## Laptm4a (Lysosomal-associated transmembrane protein 4A) in Mus musculus [Q60961]

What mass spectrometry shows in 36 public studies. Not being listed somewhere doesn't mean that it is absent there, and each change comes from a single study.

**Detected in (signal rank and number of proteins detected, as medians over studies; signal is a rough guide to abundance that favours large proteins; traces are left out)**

• Hepa 1-6 cells — rank 84 of 4500 (1 study)
• pulmonary artery smooth muscle cells — rank 630 of 2200 (1 study)
• lymph node fibroblastic reticular cells — rank 830 of 2800 (1 study)
• 3T3-L1 adipocytes — rank 1100 of 3000 (1 study)
• MII oocytes — rank 1800 of 5200 (2 studies, 1700 to 1900)
• late 2-cell embryo — rank 1800 of 5200 (2 studies, 1500 to 2000)
• late 1-cell embryo — rank 1800 of 5200 (2 studies, 1300 to 2300)
• hepatoma cells — rank 2500 of 8600 (1 study)
• embryonic fibroblasts — rank 2600 of 6800 (5 studies, 1300 to 3300)
• GT1-7 cells — rank 2400 of 4200 (1 study)
• KP-1 cells — rank 2400 of 3600 (1 study)
• primary myoblasts — rank 2600 of 4100 (1 study)
• NIH-3T3 cells — rank 2900 of 4900 (3 studies, 1900 to 3000)
• embryonic stem cells — rank 3700 of 5800 (4 studies, 2200 to 4400)
• mast cells — rank 4100 of 6600 (1 study)
• fibroblasts — rank 4600 of 7900 (1 study)
• pancreatic islets — rank 4800 of 8500 (2 studies, 4000 to 5600)
• lung — rank 5600 of 9400 (2 studies, 5100 to 6000)

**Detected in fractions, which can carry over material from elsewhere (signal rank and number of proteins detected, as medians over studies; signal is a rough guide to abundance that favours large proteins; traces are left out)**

• B16-F1 cells, extracellular vesicles — rank 56 of 1500 (1 study)
• B16-F10 cells, extracellular vesicles — rank 82 of 1400 (2 studies, 80 to 83)
• B16-F1R2 cells, extracellular vesicles — rank 95 of 1500 (1 study)
• E0771 LM2 cells, plasma membrane — rank 810 of 3300 (1 study)

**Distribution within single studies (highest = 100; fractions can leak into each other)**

• late 1-cell embryo 100, late 2-cell embryo 82, MII oocytes 71, 4-cell embryo 63, down to blastocyst 15
• fractions of 4T1 cells: motile vesicles 100, small extracellular vesicles 70, blebbisomes 55, 2800 g pellet 14, down to large extracellular vesicles 9

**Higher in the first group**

• IL-4 vs untreated — cultured primary mouse mast cells — 2.2× (n=4)
• IgE and IL-4 vs untreated — cultured primary mouse mast cells — 2.7× (n=4)
• IL-4 and IL-33 vs untreated — cultured primary mouse mast cells — 2.1× (n=4)
• IgE, IL-4 and IL-33 vs untreated — cultured primary mouse mast cells — 2.3× (n=4)
• osmotic stress (sucrose 450 mosm/L, 24 h) vs control medium, both mock transfected — mouse embryonic fibroblast (MEF) cells — 16× (n=5)
• osmotic stress (sucrose 450 mosm/L, 24 h) vs control medium, both Bpgm knockdown — mouse embryonic fibroblast (MEF) cells — 21× (n=5)

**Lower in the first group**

• 450 mOsm/l medium vs 350 mOsm/l control, both at 37 °C — quiescent primary lung fibroblasts from mice, grown to confluence in culture — 1.5× (n=2)
• Neisseria OMVs (50 µg/mL, 24 h) vs PBS — mouse macrophages in culture — 3.4× (n=3)

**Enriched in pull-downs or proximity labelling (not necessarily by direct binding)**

• LysoTag lysosome IP vs mock IP, wild-type VPS35 — anti-HA pull-downs from immortalized mouse embryonic fibroblasts — 13× (n=6)
• LysoTag lysosome IP vs mock IP — anti-HA pull-downs from homozygous VPS35 D620N knock-in mouse embryonic fibroblasts — 5.2× (n=6)
• TMEM192-3xHA anti-HA LysoIP vs untagged background, cells without human APOE — anti-HA lysosome immunoprecipitates from mouse Neuro-2a neuroblastoma cells — 20× (n=3)

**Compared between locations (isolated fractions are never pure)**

• MoVes vs large EVs — extracellular vesicles from mouse 4T1 breast cancer cells — 8.3× higher (n=3)

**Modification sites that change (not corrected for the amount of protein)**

• Y201 phosphotyrosine (Q60961): Fgfr2 lacking exon 18 vs full-length Fgfr2 — mouse NMuMG mammary epithelial cells stably expressing the indicated construct — 1.6× higher (n=3)
• Y230 phosphotyrosine (Q60961): Fgfr2 lacking exon 18 vs full-length Fgfr2 — mouse NMuMG mammary epithelial cells stably expressing the indicated construct — 2.9× lower (n=3)